5'-AMP-activated protein kinase catalytic subunit alpha-2 (PRKAA2) in Sus scrofa

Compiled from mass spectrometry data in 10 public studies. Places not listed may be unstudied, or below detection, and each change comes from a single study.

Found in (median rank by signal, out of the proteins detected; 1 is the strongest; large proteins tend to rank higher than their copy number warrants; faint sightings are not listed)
  longissimus dorsi muscle  #1300 of 5100 (1 study)
  right atrium  #1300 of 5200 (1 study)
  left ventricle  #1300 of 5000 (1 study)
  left atrium  #1400 of 5200 (1 study)
  right ventricle  #1400 of 5000 (1 study)
  skeletal muscle  #1100 of 2600 (2 studies, 750 to 1500)
  stomach pylorus  #1300 of 3000 (1 study)
  heart left ventricle  #1500 of 3500 (1 study)
  pituitary gland  #2700 of 6400 (1 study)
  caudate nucleus  #2600 of 5100 (1 study)
  cerebral cortex  #2800 of 4600 (1 study)
  pancreas  #4100 of 6900 (1 study)
  pancreatic ductal organoids  #5400 of 8300 (1 study)

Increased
  6 months vs 0 months old, large-body Lijiang pigs, in longissimus dorsi muscle of large-body Lijiang pigs: 2.3-fold (n=3)
  6 months vs 0 months old, small-body Lijiang pigs, in longissimus dorsi muscle of small-body Lijiang pigs: 2.3-fold (n=3)

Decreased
  Duchenne muscular dystrophy model (DMD exon 52 deletion) vs wild type, in skeletal muscle (tibialis cranialis) of 3.5-month-old pigs: 2.1-fold (n=3)